STR1 (Thiosulfate/3-mercaptopyruvate sulfurtransferase 1, mitochondrial), Arabidopsis thaliana

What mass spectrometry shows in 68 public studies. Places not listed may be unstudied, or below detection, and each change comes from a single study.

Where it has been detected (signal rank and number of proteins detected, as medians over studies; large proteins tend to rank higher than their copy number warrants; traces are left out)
• cell suspension culture | rank 300 of 4800 (1 study)
• embryo | rank 320 of 1900 (1 study)
• dry seed | rank 420 of 2800 (1 study)
• cultured cells | rank 480 of 3500 (3 studies, 480 to 520)
• seed | rank 390 of 1400 (3 studies, 260 to 410)
• whole plant | rank 810 of 4600 (5 studies, 640 to 1700)
• mature pollen | rank 780 of 3700 (1 study)
• root | rank 950 of 4800 (7 studies, 110 to 1200)
• seedling | rank 880 of 3900 (20 studies, middle half 660 to 950)
• leaf epidermis (Arabidopsis thaliana with Fusarium graminearum) | rank 910 of 3600 (1 study)
• leaf | rank 780 of 2500 (15 studies, middle half 540 to 1000)
• seedling (Arabidopsis thaliana with Actinacidiphila cocklensis) | rank 780 of 2400 (1 study)
• leaf epidermis | rank 990 of 3700 (1 study)
• seedling (Arabidopsis thaliana with Actinacidiphila bryophytorum) | rank 920 of 2400 (1 study)
• rosette | rank 1200 of 3800 (3 studies, 780 to 1400)
• shoot | rank 1500 of 4400 (5 studies, 920 to 1900)

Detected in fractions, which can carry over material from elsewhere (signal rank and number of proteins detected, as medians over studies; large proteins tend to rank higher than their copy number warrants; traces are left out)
• cell suspension culture, soluble fraction | rank 240 of 6000 (1 study)
• hypocotyl, cytosol | rank 250 of 2900 (1 study)
• seed, monosomes | rank 410 of 6300 (1 study)
• pollen, mitochondria | rank 200 of 880 (1 study)
• seed, polysomes | rank 760 of 5300 (1 study)

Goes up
• Cvi-0 vs Col-0, imbibed seeds, monosomal fraction — seeds of Arabidopsis thaliana accession Cvi-0 vs seeds of Arabidopsis thaliana accession Col-0 — 2.5-fold (n=3)
• Cvi-0 vs Col-0, imbibed seeds, polysomal fraction — seeds of Arabidopsis thaliana accession Cvi-0 vs seeds of Arabidopsis thaliana accession Col-0 — 1.8-fold (n=3)
• 150 mM NaCl for 2 days vs untreated, in Col-0 — seedlings of Arabidopsis thaliana Col-0 — 1.5-fold (n=3)

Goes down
• cold (5 °C, 7 days) at low light vs 20 °C at standard light, both with dexamethasone — leaves of hydroponically grown Arabidopsis thaliana plants carrying dexamethasone-inducible HvCKX2 (DEX:CKX) — 2.2-fold
• 48 h vs 26 h after imbibition — seeds of Arabidopsis thaliana Col-0 — 1.9-fold (n=3)

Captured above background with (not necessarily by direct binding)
• IMTACT affinity-purified vs crude mitochondrial fraction, flower buds — mitochondria from flower buds of Arabidopsis thaliana expressing the IMTACT construct — 1.7-fold (n=4)
• mtIF3-HA pull-down vs wild-type control pull-down — anti-HA pull-downs from mitochondria purified from Arabidopsis thaliana — 5.8-fold (n=2)
• MTF BirA mitochondrial pull-down vs wild-type control pull-down — streptavidin pull-downs of mitochondria from Arabidopsis thaliana root cell cultures — 2.6-fold (n=3)
• mRACE pull-down of MTF-labelled mitochondria vs wild-type negative control, root cultures — mRACE affinity purifications from Arabidopsis thaliana root cultures — 2.5-fold (n=3)
• Turbo-FMT pull-down vs Turbo-YFP pull-down — streptavidin pull-downs of biotinylated proteins from Arabidopsis thaliana seedlings — 5.3-fold (n=3)